# Isocitrate lyase (CHLRE_03g149250v5), Chlamydomonas reinhardtii

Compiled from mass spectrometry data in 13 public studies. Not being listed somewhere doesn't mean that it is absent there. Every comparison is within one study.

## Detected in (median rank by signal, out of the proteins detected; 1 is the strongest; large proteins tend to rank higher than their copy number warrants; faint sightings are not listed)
- cultured cells — no. 990 of 2600 (11 studies, middle half 830 to 1100)

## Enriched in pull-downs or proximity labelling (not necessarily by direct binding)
- HA-tagged uL5 pull-down (chloramphenicol) vs untagged control pull-down [anti-HA pull-downs from Chlamydomonas reinhardtii cells]: quantified only in uL5 chloramphenicol (n=3)
- VIPP1-TurboID pull-down vs mCherry-TurboID, both after 2 mM H2O2 for 4 h, with added biotin [streptavidin pull-downs of biotinylated proteins from Chlamydomonas reinhardtii UVM4 cells]: 880× (n=3)
- VIPP2-TurboID pull-down vs mCherry-TurboID, both after 2 mM H2O2 for 4 h, with added biotin [streptavidin pull-downs of biotinylated proteins from Chlamydomonas reinhardtii UVM4 cells]: 250× (n=3)